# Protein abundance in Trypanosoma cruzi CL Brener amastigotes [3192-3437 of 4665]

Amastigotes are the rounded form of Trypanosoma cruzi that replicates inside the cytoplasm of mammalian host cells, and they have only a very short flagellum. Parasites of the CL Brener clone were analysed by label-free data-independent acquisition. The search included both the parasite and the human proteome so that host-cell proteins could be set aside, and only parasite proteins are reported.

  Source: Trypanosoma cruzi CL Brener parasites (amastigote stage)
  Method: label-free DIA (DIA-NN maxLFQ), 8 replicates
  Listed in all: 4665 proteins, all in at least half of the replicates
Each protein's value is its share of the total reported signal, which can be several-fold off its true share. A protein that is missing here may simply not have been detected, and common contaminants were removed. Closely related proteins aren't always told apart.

Tc00.1047053506469.100 (Uncharacterized protein): 26 ppm; Tc00.1047053503407.10 (Uncharacterized protein): 26 ppm; Tc00.1047053508027.120 (Zeta toxin domain-containing protein): 26 ppm, detected in 7 of 8; Tc00.1047053506577.150 (Uncharacterized protein): 26 ppm; Tc00.1047053508257.250 (HECT domain-containing protein): 26 ppm; Tc00.1047053507053.70 (Geranylgeranyl transferase type-2 subunit beta): 26 ppm, detected in 7 of 8; Tc00.1047053509715.130 (COP9 signalosome complex subunit 12): 26 ppm; Tc00.1047053503999.10 (Squalene monooxygenase): 26 ppm; Tc00.1047053506425.60 (RRM domain-containing protein): 26 ppm; Tc00.1047053508699.60 (Splicing factor Cactin C-terminal domain-containing protein): 26 ppm, detected in 7 of 8.
Tc00.1047053508411.10 (Cofilin/actin depolymerizing factor, putative): 26 ppm, detected in 6 of 8; Tc00.1047053506925.200 (Uncharacterized protein): 26 ppm, detected in 4 of 8; Tc00.1047053506195.300 (Deoxyhypusine synthase, putative): 26 ppm; Tc00.1047053510303.100 (Uncharacterized protein): 26 ppm, detected in 6 of 8; Tc00.1047053506495.3 (Uncharacterized protein): 26 ppm; Tc00.1047053503525.20 (Cyclin 12, L-type): 26 ppm, detected in 4 of 8; Tc00.1047053509429.310 (Beta-lactamase-related domain-containing protein): 26 ppm; Tc00.1047053504131.100 (DnaJ chaperone protein, putative): 26 ppm; Tc00.1047053508175.290 (Kinesin motor domain-containing protein): 26 ppm, detected in 4 of 8; Tc00.1047053510761.70 (ubiquitinyl hydrolase 1): 26 ppm.
Tc00.1047053510329.380 (Uncharacterized protein): 26 ppm; Tc00.1047053510143.17 (Uncharacterized protein): 26 ppm, detected in 5 of 8; Tc00.1047053503499.20 (Ubiquitin-like domain-containing protein): 26 ppm; Tc00.1047053506945.10 (EF-hand domain-containing protein): 26 ppm, detected in 6 of 8; Tc00.1047053504255.30 (Uncharacterized protein): 26 ppm; Tc00.1047053506697.60 (Nuclear condensin complex subunit 3 C-terminal domain-containing protein): 26 ppm; Tc00.1047053511367.280 (PD-(D/E)XK endonuclease-like domain-containing protein): 26 ppm, detected in 6 of 8; Tc00.1047053509647.40 (Uncharacterized protein): 26 ppm; Tc00.1047053511635.50 (Uncharacterized protein): 26 ppm, detected in 7 of 8; Tc00.1047053436535.19 (glucose-6-phosphate dehydrogenase (NADP(+))): 26 ppm.
Tc00.1047053508325.160 (Retrotransposon hot spot (RHS) protein, putative): 26 ppm, detected in 7 of 8; Tc00.1047053511819.40 (CRAL-TRIO domain-containing protein): 26 ppm, detected in 7 of 8; Tc00.1047053510143.120 (C3H1-type domain-containing protein): 26 ppm; Tc00.1047053508271.10 (phenylalanine--tRNA ligase): 26 ppm, detected in 6 of 8; Tc00.1047053509729.20 (Conserved oligomeric Golgi complex subunit 3): 26 ppm; Tc00.1047053506007.20 (RNA editing complex protein MP18, putative): 26 ppm, detected in 7 of 8; Tc00.1047053508307.120 (Rab-GAP TBC domain-containing protein): 26 ppm; Tc00.1047053508857.160 (Threonine synthase, putative): 26 ppm; Tc00.1047053507559.100 (Uncharacterized protein): 26 ppm; Tc00.1047053511445.80 (LisH domain-containing protein): 26 ppm.
Tc00.1047053510351.90 (Dihydrolipoamide acetyltransferase component of pyruvate dehydrogenase complex): 26 ppm; Tc00.1047053509789.10 (Protein kinase domain-containing protein): 26 ppm, detected in 7 of 8; Tc00.1047053507663.50 (RNA helicase, putative): 26 ppm; Tc00.1047053511431.30 (Uncharacterized protein): 26 ppm, detected in 6 of 8; Tc00.1047053507603.50 (Small ribosomal subunit protein mS29): 26 ppm, detected in 7 of 8; Tc00.1047053507059.70 (Dihydroorotase, putative): 26 ppm, detected in 7 of 8; CapZ-alpha (Putative F-actin capping protein alpha subunit isoform 2): 26 ppm, detected in 6 of 8; Tc00.1047053509233.210 (Uncharacterized protein): 26 ppm, detected in 7 of 8; Tc00.1047053507049.60 (3-oxoacyl-[acyl-carrier-protein] reductase): 26 ppm, detected in 7 of 8; Tc00.1047053504071.30 (AMP-dependent synthetase/ligase domain-containing protein): 26 ppm, detected in 7 of 8.
Tc00.1047053508173.40 (Mercaptopyruvate sulfurtransferase, putative): 26 ppm; Tc00.1047053506401.170 (Calcium-transporting ATPase): 26 ppm; Tc00.1047053504203.20 (Sec1-like protein, putative): 26 ppm; Tc00.1047053507297.30 (Metacaspase, putative): 25 ppm; Tc00.1047053508197.30 (Uncharacterized protein): 25 ppm; Tc00.1047053510105.220 (Transportin2-like protein): 25 ppm; Tc00.1047053506363.50 (PROP1-like PPR domain-containing protein): 25 ppm, detected in 6 of 8; Tc00.1047053507257.110 (F-box domain-containing protein): 25 ppm; Tc00.1047053504215.59 (Nrap protein domain-containing protein): 25 ppm; Tc00.1047053503607.4 (Retrotransposon hot spot (RHS) protein, putative): 25 ppm, detected in 6 of 8.
Tc00.1047053506885.280 (non-specific serine/threonine protein kinase): 25 ppm; Tc00.1047053511815.60 (Prefoldin, putative): 25 ppm; Tc00.1047053506297.130 (C3H1-type domain-containing protein): 25 ppm; Tc00.1047053511275.20 (Uncharacterized protein): 25 ppm; Tc00.1047053507669.50 (E3 ubiquitin-protein ligase listerin): 25 ppm; Tc00.1047053511627.150 (3-oxoacyl-(Acyl-carrier protein) reductase, putative): 25 ppm; Tc00.1047053511807.140 (Ubiquitin-like domain-containing protein): 25 ppm, detected in 5 of 8; Tc00.1047053503813.10 (Uncharacterized protein): 25 ppm; Tc00.1047053510329.170 (Importin N-terminal domain-containing protein): 25 ppm; Tc00.1047053503847.60 (PHD-type domain-containing protein): 25 ppm, detected in 6 of 8.
Tc00.1047053509229.130 (PNPLA domain-containing protein): 25 ppm; Tc00.1047053507641.150 (Small ribosomal subunit protein uS5 C-terminal domain-containing protein): 25 ppm, detected in 5 of 8; Tc00.1047053506563.10 (Pumilio/PUF RNA binding protein 9, putative): 25 ppm, detected in 4 of 8; Tc00.1047053510689.40 (Serine/threonine-protein kinase TOR): 25 ppm; Tc00.1047053507801.140 (RNA polymerase II-associated protein 3): 25 ppm, detected in 7 of 8; Tc00.1047053508175.70 (Lanosterol synthase, putative): 25 ppm; Tc00.1047053509053.20 (Uncharacterized protein): 25 ppm, detected in 6 of 8; Tc00.1047053511419.20 (Uncharacterized protein): 25 ppm; Tc00.1047053511239.10 (Uncharacterized protein): 25 ppm; Tc00.1047053509647.140 (Geranylgeranyl transferase type-2 subunit alpha): 25 ppm.
Tc00.1047053506357.160 (Uncharacterized protein): 25 ppm; Tc00.1047053510425.28 (Uncharacterized protein): 25 ppm; Tc00.1047053506153.6 (Uncharacterized protein): 25 ppm; Tc00.1047053508601.130 (Elongation factor G2-like protein, putative): 25 ppm; Tc00.1047053511153.50 (Haloacid dehalogenase hydrolase, putative): 25 ppm, detected in 5 of 8; Tc00.1047053508027.70 (Probable eukaryotic initiation factor 4A): 25 ppm; Tc00.1047053504045.20 (TPM domain-containing protein): 25 ppm, detected in 7 of 8; Tc00.1047053508541.200 (Uncharacterized protein): 25 ppm, detected in 6 of 8; Tc00.1047053507603.260 (Cysteine peptidase, putative): 25 ppm; Tc00.1047053506925.470 (Heat shock protein DnaJ, putative): 25 ppm.
Tc00.1047053504247.30 (Transcription elongation factor 1 homolog): 25 ppm, detected in 4 of 8; Tc00.1047053504021.140 (Uncharacterized protein): 25 ppm, detected in 6 of 8; Tc00.1047053509877.80 (ATPase domain protein, putative): 25 ppm; Tc00.1047053507681.200 (Serine carboxypeptidase S28, putative): 25 ppm; Tc00.1047053506025.40 (Translation initiation factor eIF2B subunit gamma): 25 ppm; Tc00.1047053509167.200 (MINDY deubiquitinase domain-containing protein): 25 ppm, detected in 7 of 8; Tc00.1047053507787.30 (Uncharacterized protein): 25 ppm; Tc00.1047053506627.50 (Mitochondrial exoribonuclease DSS-1, putative): 25 ppm, detected in 5 of 8; Tc00.1047053509647.150 (P-type Cu(+) transporter): 25 ppm, detected in 6 of 8; Tc00.1047053510265.90 (Uncharacterized protein): 25 ppm.
Tc00.1047053509591.20 (Serine/threonine-protein phosphatase): 25 ppm; Tc00.1047053509937.30 (Phosphatidyl serine synthase, putative): 25 ppm; Tc00.1047053510729.40 (Histidine phosphatase superfamily (Branch 1)): 25 ppm; Tc00.1047053504269.20 (GPR1/FUN34/yaaH family, putative): 25 ppm; Tc00.1047053506247.150 (Thioesterase domain-containing protein): 25 ppm; Tc00.1047053510303.204 (Oxidation resistance protein 1): 25 ppm, detected in 7 of 8; Tc00.1047053505807.130 (Glutamine amidotransferase domain-containing protein): 25 ppm, detected in 7 of 8; Tc00.1047053511283.280 (non-specific serine/threonine protein kinase): 25 ppm, detected in 6 of 8; Tc00.1047053506797.110 (Uncharacterized protein): 25 ppm, detected in 7 of 8; Tc00.1047053509213.160 (non-specific serine/threonine protein kinase): 25 ppm, detected in 6 of 8.
Tc00.1047053508857.40 (UDP-glucoronosyl and UDP-glucosyl transferase, putative): 24 ppm; Tc00.1047053510599.30 (Serine/threonine-protein phosphatase 4 regulatory subunit 3-like central domain-containing protein): 24 ppm; Tc00.1047053510187.290 (RNA helicase): 24 ppm; Tc00.1047053510665.10 (Uncharacterized protein): 24 ppm; Tc00.1047053508879.40 (Aldo/keto reductase): 24 ppm; Tc00.1047053507765.100 (Uncharacterized protein): 24 ppm; Tc00.1047053503835.10 (Uncharacterized protein): 24 ppm; Tc00.1047053508045.40 (LYT1p): 24 ppm; Tc00.1047053506709.20 (Cullin family profile domain-containing protein): 24 ppm, detected in 7 of 8; Tc00.1047053508211.50 (Uncharacterized protein): 24 ppm.
Tc00.1047053504035.80 (Transport protein particle (TRAPP) component): 24 ppm; Tc00.1047053508181.130 (Peter pan protein, putative): 24 ppm; Tc00.1047053511383.60 (Uncharacterized protein): 24 ppm; Tc00.1047053506743.150 (Proteasome 26S non-ATPase subunit 9, putative): 24 ppm; Tc00.1047053511751.160 (CRAL-TRIO domain-containing protein): 24 ppm; Tc00.1047053508625.160 (Pumilio/PUF RNA binding protein 1, putative): 24 ppm, detected in 7 of 8; Tc00.1047053506713.40 (N-acetyltransferase complex ARD1 subunit, putative): 24 ppm; Tc00.1047053503419.60 (Enriched in surface-labeled proteome protein 15): 24 ppm; Tc00.1047053510609.90 (Uncharacterized protein): 24 ppm, detected in 7 of 8; Tc00.1047053509807.20 (Uncharacterized protein): 24 ppm.
Tc00.1047053503563.14 (ADG1, putative): 24 ppm, detected in 6 of 8; Tc00.1047053511531.9 (Chaperone DnaJ protein, putative): 24 ppm, detected in 6 of 8; Tc00.1047053504029.80 (Manganese-dependent ADP-ribose/CDP-alcohol diphosphatase): 24 ppm, detected in 6 of 8; Tc00.1047053509007.60 (Rac serine-threonine kinase, putative): 24 ppm; Tc00.1047053510329.360 (Fungal lipase-like domain-containing protein): 24 ppm, detected in 5 of 8; Tc00.1047053510879.190 (EF-hand domain-containing protein): 24 ppm, detected in 4 of 8; Tc00.1047053507711.50 (Small ribosomal subunit protein mS41): 24 ppm, detected in 6 of 8; Tc00.1047053506443.30 (Vacuolar protein 14 C-terminal Fig4-binding domain-containing protein): 24 ppm; Tc00.1047053503899.60 (Uncharacterized protein): 24 ppm, detected in 7 of 8; Tc00.1047053508851.100 (Peptidyl-prolyl cis-trans isomerase): 24 ppm.
Tc00.1047053506779.120 (Uncharacterized protein): 24 ppm; Tc00.1047053510755.110 (Uncharacterized protein): 24 ppm; Tc00.1047053509569.170 (Uncharacterized protein): 24 ppm, detected in 6 of 8; Tc00.1047053510293.50 (DnaJ chaperone protein, putative): 24 ppm; Tc00.1047053508173.230 (WD repeat-containing protein 54 beta-propeller domain-containing protein): 24 ppm; Tc00.1047053511545.180 (Uncharacterized protein): 24 ppm; Tc00.1047053508647.220 (Mitochondrial RNA binding protein 1): 24 ppm; Tc00.1047053508951.80 (Uncharacterized protein): 24 ppm, detected in 7 of 8; Tc00.1047053504045.60 (carboxypeptidase Taq): 24 ppm, detected in 6 of 8; Tc00.1047053508909.40 (Cell division control protein): 24 ppm, detected in 7 of 8.
Tc00.1047053509985.20 (Uncharacterized protein): 24 ppm; Tc00.1047053508175.60 (Uncharacterized protein): 24 ppm; Tc00.1047053510155.70 (Heat shock protein 70 (HSP70), putative): 24 ppm; Tc00.1047053511693.40 (Uncharacterized protein): 24 ppm; Tc00.1047053511217.90 (Uncharacterized protein): 24 ppm; Tc00.1047053506485.100 (Uncharacterized protein): 24 ppm, detected in 6 of 8; Tc00.1047053506855.320 (Uncharacterized protein): 24 ppm, detected in 7 of 8; Tc00.1047053407477.30 (diphthine methyl ester synthase): 24 ppm; Tc00.1047053510863.20 (Uncharacterized protein): 24 ppm, detected in 7 of 8; Tc00.1047053508585.10 (Thioredoxin domain-containing protein): 24 ppm.
Tc00.1047053510719.60 (Biotin/lipoate protein ligase, putative): 24 ppm; Tc00.1047053506839.30 (Paraflagellar rod component): 24 ppm, detected in 7 of 8; Tc00.1047053507031.20 (Uncharacterized protein): 24 ppm; Tc00.1047053508831.20 (Conserved oligomeric Golgi complex subunit 8): 24 ppm; Tc00.1047053504069.53 (Proteasome subunit alpha type): 24 ppm, detected in 6 of 8; Tc00.1047053510663.57 (Transport protein particle (TRAPP) subunit, putative): 24 ppm; Tc00.1047053506355.150 (Uncharacterized protein): 24 ppm, detected in 7 of 8; Tc00.1047053504009.10 (F-box domain-containing protein): 24 ppm, detected in 5 of 8; Tc00.1047053511557.10 (Prolyl endopeptidase): 24 ppm, detected in 4 of 8; Tc00.1047053504643.49 (Pan3 C-terminal knob domain-containing protein): 24 ppm.
Tc00.1047053504175.9 (tRNA 4-demethylwyosine synthase (AdoMet-dependent)): 24 ppm; Tc00.1047053509553.50 (ATP-dependent DNA helicase): 24 ppm; Tc00.1047053507005.60 (Structural maintenance of chromosomes protein): 24 ppm, detected in 5 of 8; Tc00.1047053511751.110 (Uncharacterized protein): 24 ppm; Tc00.1047053511517.110 (Uncharacterized protein): 24 ppm; Tc00.1047053504817.20 (PDZ domain-containing protein): 24 ppm, detected in 7 of 8; Tc00.1047053510629.420 (Protein phosphatase 1, regulatory subunit, putative): 24 ppm; Tc00.1047053508515.110 (WASH complex subunit 7): 24 ppm; Tc00.1047053511621.160 (Mitochondrial import inner membrane translocase subunit TIM50): 24 ppm, detected in 7 of 8; Tc00.1047053506941.229 (Pre-mRNA cleavage complex II Clp1 protein, putative): 23 ppm, detected in 5 of 8.
Tc00.1047053504741.170 (Dual specificity protein phosphatase, putative): 23 ppm, detected in 5 of 8; Tc00.1047053507963.79 (Nucleosome assembly protein, putative): 23 ppm, detected in 7 of 8; Tc00.1047053509331.60 (SET domain-containing protein): 23 ppm; Tc00.1047053508999.30 (Pre-mRNA-splicing factor 38): 23 ppm, detected in 7 of 8; Tc00.1047053507093.250 (RNA-binding protein, putative): 23 ppm; Tc00.1047053508413.30 (Uncharacterized protein): 23 ppm, detected in 7 of 8; Tc00.1047053511361.60 (Uncharacterized protein): 23 ppm; Tc00.1047053511559.30 (Ras-related GTP-binding protein, putative): 23 ppm, detected in 7 of 8; Tc00.1047053511439.50 (Metal-ion transporter, putative): 23 ppm; Tc00.1047053509643.40 (Uncharacterized protein): 23 ppm.
Tc00.1047053503515.20 (RNA-editing complex protein MP81, putative): 23 ppm, detected in 7 of 8; Tc00.1047053506503.10 (Methyltransferase type 11 domain-containing protein): 23 ppm; Tc00.1047053506793.90 (Uncharacterized protein): 23 ppm; Tc00.1047053508613.50 (Uncharacterized protein): 23 ppm, detected in 6 of 8; Tc00.1047053511075.20 (Notchless homolog, putative): 23 ppm, detected in 7 of 8; Tc00.1047053506595.100 (60S acidic ribosomal protein P2, putative): 23 ppm, detected in 4 of 8; Tc00.1047053508355.160 (CCAAT-binding factor domain-containing protein): 23 ppm; Tc00.1047053510265.100 (Uncharacterized protein): 23 ppm; Tc00.1047053508721.10 (Small GTPase, putative): 23 ppm; Tc00.1047053510763.100 (Trypanin-like protein, putative): 23 ppm.
Tc00.1047053510841.20 (C2H2-type domain-containing protein): 23 ppm; Tc00.1047053430605.40 (Sulfhydryl oxidase): 23 ppm; Tc00.1047053510741.124 (Dynein light chain): 23 ppm; Tc00.1047053510609.100 (Uncharacterized protein): 23 ppm; Tc00.1047053504017.30 (Calponin-homology (CH) domain-containing protein): 23 ppm; Tc00.1047053511469.10 (Mitochondrial carrier protein): 23 ppm; Tc00.1047053511127.70 (RING-type E3 ubiquitin transferase): 23 ppm; Tc00.1047053510947.10 (mannose-1-phosphate guanylyltransferase): 23 ppm; Tc00.1047053506605.40 (VWFA domain-containing protein): 23 ppm, detected in 7 of 8; Tc00.1047053506945.210 (Zinc finger-domain protein, putative): 23 ppm, detected in 7 of 8.
Tc00.1047053511837.60 (Uncharacterized protein): 23 ppm; Tc00.1047053506929.40 (Target SNARE, putative): 23 ppm; Tc00.1047053509143.10 (Conserved oligomeric Golgi complex subunit 1): 23 ppm; Tc00.1047053506857.60 (Peptidyl-prolyl cis-trans isomerase): 23 ppm, detected in 7 of 8; Tc00.1047053510609.110 (RNA helicase): 23 ppm; Tc00.1047053510947.20 (RecQ-mediated genome instability protein 1): 23 ppm; Tc00.1047053511277.570 (60S ribosomal protein L7, putative): 23 ppm; Tc00.1047053506251.100 (Uncharacterized protein): 23 ppm; Tc00.1047053508879.30 (Dynein heavy chain, putative): 23 ppm; Tc00.1047053511903.200 (Uncharacterized protein): 23 ppm.
Tc00.1047053510221.30 (Large ribosomal subunit protein uL29m): 23 ppm; Tc00.1047053510435.30 (Uncharacterized protein): 23 ppm; Tc00.1047053506363.40 (ER protein Pkr1): 23 ppm; Tc00.1047053508837.180 (DNA polymerase): 23 ppm; Tc00.1047053509017.50 (Uncharacterized protein): 23 ppm, detected in 7 of 8; Tc00.1047053507619.10 (Hemagluttinin family protein): 23 ppm; Tc00.1047053505163.30 (Kri1-like C-terminal domain-containing protein): 23 ppm; Tc00.1047053507005.70 (PNO1 second type I KH domain-containing protein): 23 ppm, detected in 7 of 8; Tc00.1047053511825.210 (Dephospho-CoA kinase, putative): 23 ppm, detected in 6 of 8; Tc00.1047053503575.54 (Uncharacterized protein): 23 ppm.
Tc00.1047053511621.190 (Dual specificity protein phosphatase, putative): 23 ppm; Tc00.1047053510615.10 (Mitochondrial glycoprotein-like protein): 23 ppm; Tc00.1047053508741.310 (Casein kinase II, alpha chain): 23 ppm; Tc00.1047053511423.50 (Uncharacterized protein): 23 ppm; Tc00.1047053510075.40 (Transmembrane protein): 23 ppm, detected in 5 of 8; LSM4 (U6 snRNA-associated Sm-like protein LSm4): 23 ppm; Tc00.1047053506989.160 (Peroxin-7): 23 ppm, detected in 7 of 8; Tc00.1047053508637.160 (Dual specificity protein phosphatase, putative): 23 ppm; Tc00.1047053506195.270 (Pseudouridine synthase I TruA alpha/beta domain-containing protein): 22 ppm, detected in 7 of 8; Tc00.1047053511621.180 (Thioredoxin domain-containing protein): 22 ppm, detected in 6 of 8.
Tc00.1047053507889.10 (Transaldolase): 22 ppm, detected in 7 of 8; Tc00.1047053510121.70 (Major vault protein): 22 ppm, detected in 6 of 8; Tc00.1047053506355.10 (Hexose transporter, putative): 22 ppm, detected in 5 of 8; Tc00.1047053507795.10 (Membrane associated protein, putative): 22 ppm; Tc00.1047053508307.160 (VPS9 domain-containing protein): 22 ppm, detected in 6 of 8; Tc00.1047053510301.40 (Uncharacterized protein): 22 ppm.